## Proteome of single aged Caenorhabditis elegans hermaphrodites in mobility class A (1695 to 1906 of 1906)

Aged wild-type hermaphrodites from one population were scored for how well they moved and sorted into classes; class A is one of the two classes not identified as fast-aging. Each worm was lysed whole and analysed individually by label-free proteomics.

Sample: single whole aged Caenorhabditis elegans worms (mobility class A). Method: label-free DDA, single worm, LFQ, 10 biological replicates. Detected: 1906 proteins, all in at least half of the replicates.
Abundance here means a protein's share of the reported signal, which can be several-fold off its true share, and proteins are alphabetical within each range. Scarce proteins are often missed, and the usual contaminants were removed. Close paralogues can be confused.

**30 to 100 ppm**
- akt-1 – Serine/threonine-protein kinase akt-1
- ama-1 – DNA-directed RNA polymerase II subunit RPB1
- asp-1 – Aspartic protease 1
- atx-2 – Ataxin-2 homolog
- C01G6.3 – Lipoprotein
- C16C10.8 – Uncharacterized protein C16C10.8
- C32E8.9 – Ethylmalonyl-CoA decarboxylase
- C51E3.9 – Methyltransf_11 domain-containing protein
- cas-2 – C-CAP/cofactor C-like domain-containing protein
- cash-1 – WD_REPEATS_REGION domain-containing protein
- cbd-1 – Chitin-binding domain protein cbd-1
- cbl-1 – Gamma-cystathionase
- ccar-1 – SAP domain-containing protein
- cdap-2 – CD2AP homolog
- CELE_F07E5.5 – CCHC-type domain-containing protein
- CELE_F40G9.17 – ANK_REP_REGION domain-containing protein
- CELE_T02D1.8 – DUF4440 domain-containing protein
- CELE_T28A11.19 – DUF19 domain-containing protein
- CELE_W02A11.1 – tRNA (adenine(58)-N(1))-methyltransferase catalytic subunit TRMT61A
- CELE_W07E6.2 – WD_REPEATS_REGION domain-containing protein
- CELE_W08F4.3 – Sigma 1-type opioid receptor
- CELE_Y17G7B.3 – Lactamase_B domain-containing protein
- CELE_Y53G8AR.9 – C3H1-type domain-containing protein
- CELE_Y54G11A.1 – PKD_channel domain-containing protein
- CELE_ZK792.5 – Nucleolar protein 9
- cope-1 – Coatomer subunit epsilon
- ddx-23 – RNA helicase
- dgn-1 – Dystroglycan
- dod-18 – Downstream Of DAF-16 (Regulated by DAF-16)
- elpc-1 – Elongator complex protein 1
- exos-2 – Exosome complex component RRP4 homolog
- exos-4.1 – Putative exosome complex component RRP41
- F12F6.7 – Probable DNA polymerase delta small subunit
- F40F8.1 – UMP-CMP kinase 2
- fem-2 – Protein phosphatase fem-2
- gad-1 – Gastrulation defective protein 1
- gly-5 – Polypeptide N-acetylgalactosaminyltransferase 5
- hat-1 – Histone acetyltransferase type B catalytic subunit
- him-3 – HORMA domain-containing protein
- hpo-31 – CCA tRNA nucleotidyltransferase 1, mitochondrial
- lin-24 – CABIT domain-containing protein
- lotr-1 – Lotus (LOTUS) and TudoR domain containing
- mcm-2 – DNA replication licensing factor MCM2
- mcm-3 – DNA replication licensing factor MCM3
- mec-12 – Tubulin alpha-3 chain
- mrg-1 – Mortality factor related protein 1
- mrps-22 – Mitochondrial Ribosomal Protein, Small
- npp-10 – Nuclear pore complex protein Nup98-Nup96
- npp-25 – Transmembrane protein 33 homolog
- ntl-3 – NOT2_3_5 domain-containing protein
- pinn-4 – Peptidyl-prolyl cis-trans isomerase
- pqn-27 – Prion-like-(Q/N-rich)-domain-bearing protein
- pqn-87 – MATH domain-containing protein
- pyk-2 – Pyruvate kinase
- rml-4 – NAD(P)-bd_dom domain-containing protein
- rpac-19 – Probable DNA-directed RNA polymerases I and III subunit RPAC2
- rpia-1 – Probable-ribose 5-phosphate isomerase
- scav-3 – SCAVenger receptor (CD36 family) related
- scc-3 – Cohesin subunit scc-3
- scpl-4 – Mitochondrial import inner membrane translocase subunit TIM50
- sec-31 – WD_REPEATS_REGION domain-containing protein
- slc-25a21 – SLC (SoLute Carrier) homolog
- snx-3 – PX domain-containing protein
- spe-15 – Myosin motor domain-containing protein
- tbg-1 – Tubulin gamma chain
- trm-1 – tRNA (guanine(26)-N(2))-dimethyltransferase
- ubxn-3 – UBX domain-containing protein 3
- unc-18 – Acetylcholine regulator unc-18
- unc-85 – Probable histone chaperone asf-1
- Y39B6A.33 – Ribosome biogenesis protein NOP53

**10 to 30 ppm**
- acl-14 – PlsC domain-containing protein
- acs-17 – Fatty Acid CoA Synthetase family
- alg-1 – Protein argonaute
- B0205.10 – Uncharacterized protein
- B0261.7 – Zf-tcix domain-containing protein
- B0280.9 – U3 small nucleolar RNA-associated protein 18 homolog
- ben-1 – Tubulin beta chain
- C02B10.6 – Tyrosine-protein phosphatase
- C05C8.1 – ATP synthase subunit s, mitochondrial
- C05D9.3 – Uncharacterized integrin beta-like protein C05D9.3
- C18B2.4 – GRAM domain-containing protein
- C18D11.6 – Glycine rich superfamily member
- C25H3.7 – GST_C_6 domain-containing protein
- C26B9.5 – Serine protease K12H4.7
- C49C3.4 – EGF-like domain-containing protein
- catp-3 – Cation_ATPase_N domain-containing protein
- ccf-1 – CCR4-NOT transcription complex subunit 7
- cdc-5l – Cell Division Cycle related
- cdk-1 – Cyclin-dependent kinase 1
- cee-1 – Conserved Edge Expressed protein
- CELE_F15B9.10 – TPM domain-containing protein
- CELE_F20D6.11 – Rieske domain-containing protein
- CELE_F32H2.7 – Coiled-coil domain-containing protein
- CELE_F35G2.1 – Sulfhydryl oxidase
- CELE_F38A5.2 – TraB domain-containing protein
- CELE_F48C1.6 – OCIA domain-containing protein
- CELE_F49D11.10 – WD_REPEATS_REGION domain-containing protein
- CELE_F55A11.6 – GST C-terminal domain-containing protein
- CELE_R119.3 – DeHydrogenases, Short chain
- CELE_T10E9.4 – DX domain-containing protein
- CELE_T12G3.4 – Adipocyte plasma membrane-associated protein
- CELE_T13H5.8 – Cleft lip and palate transmembrane protein 1-like protein
- CELE_Y18D10A.11 – Dynein regulatory complex subunit 4
- CELE_Y23H5B.5 – U3 small nucleolar RNA-associated protein 15 homolog
- CELE_Y45F10D.7 – WD_REPEATS_REGION domain-containing protein
- CELE_Y54E10A.6 – B3_4 domain-containing protein
- CELE_Y59A8B.8 – Gamma-soluble NSF attachment protein
- CELE_Y71H2AM.1 – Probable tRNA N6-adenosine threonylcarbamoyltransferase
- cex-1 – Calexcitin-1
- chp-1 – Cysteine and histidine-rich domain-containing protein 1
- clec-87 – C-type lectin domain-containing protein 87
- cls-2 – Protein CLASP-2
- copz-1 – Probable coatomer subunit zeta
- cpf-2 – RRM domain-containing protein
- ctsa-1.2 – Serine carboxypeptidase ctsa-1.2
- ctsa-2 – Carboxypeptidase
- cup-2 – Derlin-1
- cyn-15 – PPIase cyclophilin-type domain-containing protein
- ddo-2 – D-aspartate oxidase 2
- dhs-14 – DeHydrogenases, Short chain
- dlg-1 – Disks large homolog 1
- dnj-27 – DnaJ homolog subfamily C member 10
- dod-19 – Downstream Of DAF-16 (Regulated by DAF-16)
- dph-6 – Diphthine--ammonia ligase
- dut-1 – Deoxyuridinetriphosphatase
- dyrb-1 – Dynein light chain roadblock
- eif-2bepsilon – eIF-2B GDP-GTP exchange factor subunit epsilon
- ekl-6 – RTP1_C1 domain-containing protein
- elpc-2 – ELongator complex Protein Component
- emb-8 – NADPH--cytochrome P450 reductase
- erh-2 – Enhancer of rudimentary homolog 2
- F07F6.4 – Uncharacterized protein F07F6.4
- F10C2.4 – DNA polymerase delta catalytic subunit
- F37F2.2 – Probable signal recognition particle 19 kDa protein
- F44B9.8 – Probable replication factor C subunit 5
- F52B11.2 – Probable phosphomannomutase
- F58H1.3 – Enolase-phosphatase E1
- faah-2 – Amidase domain-containing protein
- fce-1 – CAAX prenyl protease 1 homolog
- fmo-3 – Dimethylaniline monooxygenase
- fnta-1 – FarNesylTransferase, Alpha subunit
- fntb-1 – Protein farnesyltransferase subunit beta
- gck-1 – Germinal center kinase 1
- glh-2 – ATP-dependent RNA helicase glh-2
- gtf-2f1 – Transcription initiation factor IIF subunit alpha
- gut-2 – U6 snRNA-associated Sm-like protein LSm2
- henn-1 – Small RNA 2'-O-methyltransferase
- hpo-27 – Maestro heat-like repeat-containing protein family member 1 homolog
- hxk-2 – Phosphotransferase
- let-630 – Small ribosomal subunit protein mS39
- lipl-7 – Lipase
- lpd-6 – Brix domain-containing protein
- lron-7 – LRRCT domain-containing protein
- mec-5 – MEC-5
- mix-1 – Mitotic chromosome and X-chromosome-associated protein mix-1
- mmcm-1 – Probable methylmalonyl-CoA mutase, mitochondrial
- moag-4 – Modifier of protein aggregation 4
- mrpl-37 – Mitochondrial Ribosomal Protein, Large
- mrps-9 – Small ribosomal subunit protein uS9m
- msh-2 – DNA_MISMATCH_REPAIR_2 domain-containing protein
- nex-2 – Annexin
- nhl-2 – NHL (Ring finger b-box coiled coil) domain containing
- nkat-3 – Aminotran_1_2 domain-containing protein
- nol-14 – NucleOLar protein
- npp-23 – Nuclear Pore complex Protein
- nprt-1 – Nicotinate phosphoribosyltransferase
- ost-1 – SPARC
- par-1 – Serine/threonine-protein kinase par-1
- pno-1 – RNA-binding protein pno-1
- ppk-2 – PIPK domain-containing protein
- prdh-1 – Proline dehydrogenase 1, mitochondrial
- prmt-5 – Protein arginine N-methyltransferase 5
- prmt-7 – Protein arginine N-methyltransferase 7
- pro-2 – Nucleolar complex protein 2 homolog
- prp-21 – Pre-RNA processing 21
- psmd-9 – Probable 26S proteasome non-ATPase regulatory subunit 9
- R12E2.11 – Orotate phosphoribosyltransferase
- R151.8A – R151.8A protein
- rbd-1 – RBD (RNA binding domain) protein
- riok-1 – Serine/threonine-protein kinase RIO1
- rpb-8 – Probable DNA-directed RNA polymerases I, II, and III subunit RPABC3
- rrp-1 – Ribosomal RNA processing protein 1 homolog
- rsks-1 – Ribosomal protein S6 kinase beta
- rsu-1 – Ras SUppressor homolog
- sfa-1 – Branchpoint-bridging protein
- skpo-3 – ShKT domain-containing protein
- sly-1 – SLY1 homolog
- snr-7 – Probable small nuclear ribonucleoprotein G
- snx-1 – PX domain-containing protein
- spp-1 – Saposin B-type domain-containing protein
- spt-5 – Transcription elongation factor SPT5
- sptl-1 – Serine palmitoyltransferase 1
- srap-1 – Serine Rich Adhesion Protein-like
- srp-2 – SERPIN domain-containing protein
- sur-6 – Serine/threonine-protein phosphatase 2A regulatory subunit sur-6
- syp-4 – Synaptonemal complex protein 4
- tpxl-1 – TPX2 (Targeting Protein for Xenopus Klp2)-Like
- trm-2a – RRM domain-containing protein
- ttc-4 – Wheel domain-containing protein
- txdc-12.1 – Thioredoxin domain-containing protein
- uaf-2 – U2AF splicing factor
- ubc-9 – SUMO-conjugating enzyme UBC9
- ufd-2 – Ubiquitin conjugation factor E4 ufd-2
- ugt-58 – Putative UDP-glucuronosyltransferase ugt-58
- ula-1 – NEDD8-activating enzyme E1 regulatory subunit
- unc-59 – Septin
- unc-95 – LIM domain-containing protein unc-95
- unc-97 – LIM domain-containing protein unc-97

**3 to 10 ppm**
- ani-2 – Anillin-like protein 2
- dct-18 – DAF-16/FOXO Controlled, germline Tumor affecting
- R144.12 – Uncharacterized protein R144.12
- zfr-1 – DZF domain-containing protein